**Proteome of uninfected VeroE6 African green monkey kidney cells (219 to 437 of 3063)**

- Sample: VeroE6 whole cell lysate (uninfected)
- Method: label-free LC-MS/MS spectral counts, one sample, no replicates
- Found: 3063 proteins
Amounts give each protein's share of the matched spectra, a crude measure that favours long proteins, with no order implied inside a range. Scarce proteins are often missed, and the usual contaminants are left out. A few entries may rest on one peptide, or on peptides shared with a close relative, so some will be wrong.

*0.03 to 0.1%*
id,description
AAU11837.1,"glutamate dehydrogenase, partial"
XP_007959032.1,PREDICTED KDEL motif-containing protein 1 isoform X1
XP_007959499.1,"PREDICTED threonine--tRNA ligase, cytoplasmic isoform X1"
XP_007960644.1,PREDICTED heterogeneous nuclear ribonucleoprotein F
XP_007960863.1,"PREDICTED glutamate dehydrogenase 1, mitochondrial"
XP_007961032.1,PREDICTED 40S ribosomal protein S24 isoform X6
XP_007961369.1,PREDICTED inorganic pyrophosphatase
XP_007961426.1,PREDICTED nucleolar RNA helicase 2
XP_007962001.1,"PREDICTED aspartate aminotransferase, cytoplasmic"
XP_007962166.1,PREDICTED alpha-centractin
XP_007962436.1,"PREDICTED thioredoxin-dependent peroxide reductase, mitochondrial"
XP_007962497.1,"PREDICTED ATP synthase subunit O, mitochondrial"
XP_007962510.1,PREDICTED trifunctional purine biosynthetic protein adenosine-3
XP_007962526.1,"PREDICTED ornithine aminotransferase, mitochondrial"
XP_007962764.1,PREDICTED UDP-glucoseglycoprotein glucosyltransferase 1
XP_007962942.1,PREDICTED ATP-dependent RNA helicase DDX18
XP_007963141.1,PREDICTED L-lactate dehydrogenase A chain
XP_007963631.1,PREDICTED heterogeneous nuclear ribonucleoprotein A3
XP_007963764.1,PREDICTED integrin alpha-V isoform X1
XP_007963855.1,"PREDICTED glutaminase kidney isoform, mitochondrial isoform X1"
XP_007963939.1,"PREDICTED 10 kDa heat shock protein, mitochondrial isoform X4"
XP_007964160.1,PREDICTED elongation factor 1-beta
XP_007964258.1,PREDICTED isocitrate dehydrogenase
XP_007964437.1,PREDICTED actin-related protein 2\3 complex subunit 2 isoform X1
XP_007965171.1,PREDICTED septin-2
XP_007965173.1,PREDICTED vigilin
XP_007965613.1,PREDICTED ubiquitin carboxyl-terminal hydrolase 5 isoform X2
XP_007965690.1,PREDICTED carbonyl reductase
XP_007965967.1,PREDICTED microsomal glutathione S-transferase 1 isoform X1
XP_007966314.1,PREDICTED dynamin-1-like protein isoform X1
XP_007966396.1,PREDICTED gelsolin isoform X1
XP_007966855.1,"PREDICTED aldehyde dehydrogenase X, mitochondrial isoform X1"
XP_007967056.1,"PREDICTED stomatin-like protein 2, mitochondrial"
XP_007967864.1,PREDICTED cathepsin L1
XP_007968225.1,PREDICTED macrophage-capping protein
XP_007968332.1,PREDICTED mannosyl-oligosaccharide glucosidase
XP_007968444.1,PREDICTED sepiapterin reductase
XP_007968569.1,PREDICTED glutamine--fructose-6-phosphate aminotransferase [isomerizing] 1 isoform X1
XP_007968622.1,PREDICTED actin-related protein 2
XP_007968663.1,"PREDICTED malate dehydrogenase, cytoplasmic"
XP_007968896.1,PREDICTED DNA mismatch repair protein Msh6 isoform X1
XP_007969081.1,PREDICTED serine\arginine-rich splicing factor 7 isoform X1
XP_007969259.1,PREDICTED serine\threonine-protein phosphatase PP1-beta catalytic subunit
XP_007969618.1,PREDICTED ATP-dependent RNA helicase DDX1
XP_007969707.1,PREDICTED 14-3-3 protein theta
XP_007969867.1,PREDICTED mitochondrial inner membrane protein
XP_007970032.1,PREDICTED insulin-like growth factor 2 mRNA-binding protein 2 isoform X1
XP_007970458.1,PREDICTED DNA replication licensing factor MCM3 isoform X1
XP_007970972.1,PREDICTED serine\arginine-rich splicing factor 3
XP_007971027.1,PREDICTED 60S ribosomal protein L10a
XP_007971148.1,PREDICTED 40S ribosomal protein S18
XP_007971294.1,PREDICTED chloride intracellular channel protein 1
XP_007971336.1,PREDICTED beta-actin-like protein 2
XP_007971941.1,PREDICTED thioredoxin domain-containing protein 5
XP_007972244.1,"PREDICTED 3-ketoacyl-CoA thiolase, mitochondrial"
XP_007972380.1,PREDICTED dipeptidyl peptidase 3
XP_007972678.1,PREDICTED ubiquitin carboxyl-terminal hydrolase 14 isoform X1
XP_007972722.1,PREDICTED myosin regulatory light chain 12B
XP_007973084.1,PREDICTED microtubule-associated protein 1B isoform X1
XP_007973767.1,PREDICTED tRNA-splicing ligase RtcB homolog
XP_007974524.1,PREDICTED NADH-cytochrome b5 reductase 3
XP_007974682.1,PREDICTED coatomer subunit alpha isoform X1
XP_007975196.1,PREDICTED tropomyosin alpha-3 chain isoform X8
XP_007975552.1,PREDICTED D-3-phosphoglycerate dehydrogenase
XP_007975778.1,"PREDICTED ATP synthase F(0) complex subunit B1, mitochondrial isoform X1"
XP_007977142.1,PREDICTED alcohol dehydrogenase
XP_007977187.1,PREDICTED 40S ribosomal protein S8 isoform X1
XP_007977630.1,PREDICTED proteasome subunit beta type-2 isoform X1
XP_007977747.1,PREDICTED histone-binding protein RBBP4 isoform X1
XP_007978188.1,PREDICTED chloride intracellular channel protein 4
XP_007978254.1,PREDICTED UDP-glucose 4-epimerase isoform X1
XP_007978309.1,PREDICTED cell division control protein 42 homolog isoform X1
XP_007978395.1,PREDICTED dolichyl-diphosphooligosaccharide--protein glycosyltransferase 48 kDa subunit isoform X1
XP_007978461.1,PREDICTED aflatoxin B1 aldehyde reductase member 4
XP_007978874.1,PREDICTED protein DJ-1
XP_007979362.1,PREDICTED splicing factor 3A subunit 3
XP_007979382.1,PREDICTED heterogeneous nuclear ribonucleoprotein R
XP_007979690.1,PREDICTED biliverdin reductase A isoform X1
XP_007979981.1,"PREDICTED 3-hydroxyisobutyrate dehydrogenase, mitochondrial"
XP_007980076.1,PREDICTED insulin-like growth factor 2 mRNA-binding protein 3 isoform X1
XP_007980164.1,PREDICTED 40S ribosomal protein S2 isoform X1
XP_007980180.1,PREDICTED LOW QUALITY PROTEIN 60S ribosomal protein L4-like
XP_007980454.1,PREDICTED sorcin isoform X1
XP_007980660.1,PREDICTED 26S protease regulatory subunit 7
XP_007981898.1,PREDICTED nuclear pore complex protein Nup205
XP_007981951.1,PREDICTED catenin beta-1 isoform X1
XP_007982180.1,"PREDICTED heat shock protein 75 kDa, mitochondrial"
XP_007982377.1,PREDICTED glutamine--tRNA ligase isoform X1
XP_007982930.1,PREDICTED ADP-ribosylation factor 4 isoform X1
XP_007982978.1,"PREDICTED pyruvate dehydrogenase E1 component subunit beta, mitochondrial"
XP_007983130.1,PREDICTED PRA1 family protein 3
XP_007983632.1,PREDICTED ras-related protein Rab-7a
XP_007984461.1,PREDICTED phosphoenolpyruvate carboxykinase
XP_007984481.1,PREDICTED proteasome activator complex subunit 1
XP_007984486.1,PREDICTED proteasome activator complex subunit 2
XP_007984487.1,PREDICTED importin-4
XP_007984735.1,PREDICTED protein transport protein Sec23A isoform X1
XP_007984894.1,PREDICTED 26S protease regulatory subunit 10B
XP_007984940.1,PREDICTED galectin-3
XP_007985285.1,PREDICTED alpha-actinin-1 isoform X1
XP_007986031.1,"PREDICTED tryptophan--tRNA ligase, cytoplasmic isoform X1"
XP_007986539.1,PREDICTED calpain-2 catalytic subunit isoform X1
XP_007987155.1,PREDICTED importin-9 isoform X1
XP_007987270.1,PREDICTED eukaryotic translation initiation factor 3 subunit C
XP_007987284.1,PREDICTED calpain-1 catalytic subunit isoform X2
XP_007987371.1,PREDICTED peptidyl-prolyl cis-trans isomerase B
XP_007987678.1,PREDICTED peroxiredoxin-6
XP_007987695.1,PREDICTED fructose-bisphosphate aldolase A isoform X1
XP_007987887.1,PREDICTED microsomal glutathione S-transferase 3
XP_007988074.1,PREDICTED HEAT repeat-containing protein 1
XP_007988126.1,"PREDICTED fumarate hydratase, mitochondrial"
XP_007988586.1,PREDICTED isocitrate dehydrogenase
XP_007988939.1,PREDICTED FACT complex subunit SPT16
XP_007989623.1,PREDICTED ATP-dependent RNA helicase DDX3X isoform X1
XP_007990288.1,PREDICTED vacuolar protein sorting-associated protein 35 isoform X1
XP_007990865.1,"PREDICTED apoptosis-inducing factor 1, mitochondrial isoform X1"
XP_007990927.1,PREDICTED glypican-4
XP_007990934.1,PREDICTED LOW QUALITY PROTEIN hypoxanthine-guanine phosphoribosyltransferase
XP_007991210.1,"PREDICTED sterol-4-alpha-carboxylate 3-dehydrogenase, decarboxylating"
XP_007991361.1,PREDICTED glucose-6-phosphate 1-dehydrogenase isoform X6
XP_007991469.1,PREDICTED non-POU domain-containing octamer-binding protein
XP_007991538.1,PREDICTED cleavage and polyadenylation specificity factor subunit 5
XP_007991734.1,"PREDICTED aspartate aminotransferase, mitochondrial"
XP_007991984.1,PREDICTED 26S proteasome non-ATPase regulatory subunit 7
XP_007992550.1,PREDICTED adenine phosphoribosyltransferase isoform X1
XP_007993172.1,PREDICTED far upstream element-binding protein 2 isoform X1
XP_007993302.1,PREDICTED ELAV-like protein 1
XP_007993315.1,PREDICTED ras-related protein Rab-11B
XP_007993445.1,PREDICTED heterogeneous nuclear ribonucleoprotein U-like protein 2 isoform X1
XP_007993540.1,PREDICTED 60S acidic ribosomal protein P2
XP_007993817.1,PREDICTED isoaspartyl peptidase\L-asparaginase
XP_007994007.1,PREDICTED ubiquitin-60S ribosomal protein L40 isoform X2
XP_007994441.1,PREDICTED DNA damage-binding protein 1
XP_007994449.1,PREDICTED SUMO-activating enzyme subunit 2 isoform X1
XP_007994664.1,PREDICTED calpain small subunit 1
XP_007994911.1,PREDICTED heterogeneous nuclear ribonucleoprotein L isoform X1
XP_007994973.1,PREDICTED 40S ribosomal protein S16
XP_007994995.1,PREDICTED 26S protease regulatory subunit 6B
XP_007995673.1,PREDICTED ruvB-like 2 isoform X1
XP_007996126.1,PREDICTED AP-2 complex subunit alpha-2 isoform X1
XP_007996219.1,PREDICTED 40S ribosomal protein S9
XP_007996386.1,PREDICTED splicing factor U2AF 65 kDa subunit isoform X1
XP_007996650.1,PREDICTED transcription intermediary factor 1-beta isoform X1
XP_007997539.1,"PREDICTED NADH dehydrogenase [ubiquinone] iron-sulfur protein 3, mitochondrial"
XP_007997575.1,PREDICTED histone H2A.Z
XP_007997630.1,"PREDICTED inorganic pyrophosphatase 2, mitochondrial isoform X1"
XP_007997707.1,PREDICTED 26S protease regulatory subunit 6A isoform X1
XP_007998171.1,PREDICTED 40S ribosomal protein S3a
XP_007998758.1,PREDICTED DNA replication licensing factor MCM4
XP_007999199.1,PREDICTED carbonic anhydrase 2
XP_007999543.1,PREDICTED eukaryotic translation initiation factor 3 subunit E isoform X1
XP_007999585.1,PREDICTED 40S ribosomal protein S17
XP_008000020.1,PREDICTED poly(U)-binding-splicing factor PUF60 isoform X5
XP_008000302.1,PREDICTED LOW QUALITY PROTEIN 6-phosphofructokinase type C
XP_008000321.1,PREDICTED LOW QUALITY PROTEIN aldo-keto reductase family 1 member C1 homolog
XP_008000411.1,"PREDICTED ATP synthase subunit gamma, mitochondrial isoform X1"
XP_008000591.1,PREDICTED caprin-1
XP_008000914.1,PREDICTED kinesin-1 heavy chain
XP_008000943.1,PREDICTED integrin beta-1
XP_008001282.1,PREDICTED ADP-ribosylation factor 3 isoform X1
XP_008001797.1,PREDICTED LOW QUALITY PROTEIN myosin light polypeptide 6
XP_008001802.1,PREDICTED extended synaptotagmin-1 isoform X1
XP_008002437.1,PREDICTED ubiquitin-conjugating enzyme E2 N
XP_008002532.1,"PREDICTED phosphate carrier protein, mitochondrial"
XP_008002778.1,PREDICTED coronin-1C isoform X1
XP_008002949.1,PREDICTED endoplasmic reticulum resident protein 29 isoform X1
XP_008003422.1,PREDICTED GTP-binding nuclear protein Ran isoform X1
XP_008003570.1,PREDICTED proliferation-associated protein 2G4
XP_008003572.1,"PREDICTED methionine--tRNA ligase, cytoplasmic-like"
XP_008003752.1,PREDICTED 40S ribosomal protein S13
XP_008004893.1,PREDICTED 60S ribosomal protein L7a-like
XP_008005441.1,PREDICTED importin-7 isoform X1
XP_008006083.1,PREDICTED proteasome subunit beta type-1
XP_008006352.1,PREDICTED eukaryotic translation initiation factor 5B isoform X1
XP_008007038.1,PREDICTED plastin-1 isoform X1
XP_008007387.1,PREDICTED nucleosome assembly protein 1-like 4 isoform X1
XP_008007438.1,PREDICTED 26S proteasome non-ATPase regulatory subunit 13
XP_008007746.1,PREDICTED stress-induced-phosphoprotein 1
XP_008008107.1,PREDICTED myb-binding protein 1A isoform X1
XP_008008206.1,"PREDICTED complement component 1 Q subcomponent-binding protein, mitochondrial"
XP_008008286.1,"PREDICTED LOW QUALITY PROTEIN very long-chain specific acyl-CoA dehydrogenase, mitochondrial"
XP_008008308.1,PREDICTED eukaryotic translation initiation factor 5A-1 isoform X1
XP_008008760.1,PREDICTED protein flightless-1 homolog isoform X1
XP_008009528.1,PREDICTED serine\arginine-rich splicing factor 1
XP_008009632.1,PREDICTED nucleoside diphosphate kinase A
XP_008009706.1,PREDICTED leucine-rich repeat-containing protein 59
XP_008009735.1,PREDICTED integrin alpha-3 isoform X1
XP_008009889.1,PREDICTED peroxisomal acyl-coenzyme A oxidase 1 isoform X1
XP_008009989.1,"PREDICTED ATP synthase subunit d, mitochondrial"
XP_008010214.1,PREDICTED 26S proteasome non-ATPase regulatory subunit 12 isoform X1
XP_008010270.1,PREDICTED probable ATP-dependent RNA helicase DDX5
XP_008010427.1,PREDICTED vesicle-fusing ATPase isoform X2
XP_008010555.1,PREDICTED glycylpeptide N-tetradecanoyltransferase 1
XP_008010765.1,PREDICTED proteasome activator complex subunit 3 isoform X1
XP_008010851.1,PREDICTED ras-related protein Rab-5C isoform X1
XP_008010947.1,"PREDICTED keratin, type I cytoskeletal 10 isoform X1"
XP_008011015.1,PREDICTED 26S proteasome non-ATPase regulatory subunit 3
XP_008011095.1,PREDICTED proteasome subunit beta type-3
XP_008011360.1,PREDICTED eukaryotic initiation factor 4A-III
XP_008011476.1,PREDICTED THO complex subunit 4
XP_008012480.1,PREDICTED lamin-B1
XP_008012600.1,PREDICTED heat shock 70 kDa protein 4 isoform X1
XP_008012609.1,PREDICTED voltage-dependent anion-selective channel protein 1 isoform X2
XP_008013230.1,PREDICTED LOW QUALITY PROTEIN annexin A6
XP_008013253.1,PREDICTED ras GTPase-activating protein-binding protein 1 isoform X1
XP_008013447.1,"PREDICTED arginine--tRNA ligase, cytoplasmic"
XP_008013783.1,PREDICTED guanine nucleotide-binding protein subunit beta-2-like 1
XP_008014041.1,"PREDICTED cytochrome c oxidase subunit 5A, mitochondrial"
XP_008015484.1,PREDICTED cytoplasmic FMR1-interacting protein 1 isoform X1
XP_008015806.1,PREDICTED 60S ribosomal protein L9
XP_008015933.1,PREDICTED putative pre-mRNA-splicing factor ATP-dependent RNA helicase DHX15
XP_008015992.1,PREDICTED protein-glutamine gamma-glutamyltransferase 2
XP_008016515.1,PREDICTED eukaryotic translation initiation factor 4H isoform X1
XP_008016559.1,PREDICTED NADPH--cytochrome P450 reductase isoform X1
XP_008016656.1,"PREDICTED procollagen-lysine,2-oxoglutarate 5-dioxygenase 3 isoform X1"
XP_008016778.1,PREDICTED DNA replication licensing factor MCM7 isoform X1
XP_008017159.1,PREDICTED eukaryotic translation initiation factor 3 subunit B
XP_008017401.1,PREDICTED histone H2A type 2-C
XP_008017851.1,PREDICTED ADP\ATP translocase 3